MRPS9, Small ribosomal subunit protein uS9m in Bos taurus [Q58DQ5]

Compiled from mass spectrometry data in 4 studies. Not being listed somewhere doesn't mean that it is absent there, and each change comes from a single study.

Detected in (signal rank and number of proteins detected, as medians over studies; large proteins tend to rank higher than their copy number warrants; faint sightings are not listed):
myoblasts	no. 1300 of 4800 (1 study)
granulosa cells	no. 1400 of 4100 (1 study)
kidney	no. 2000 of 5200 (1 study)

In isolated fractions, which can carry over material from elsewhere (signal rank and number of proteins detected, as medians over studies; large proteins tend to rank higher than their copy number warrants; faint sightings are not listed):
heart, mitochondria	no. 660 of 3500 (1 study)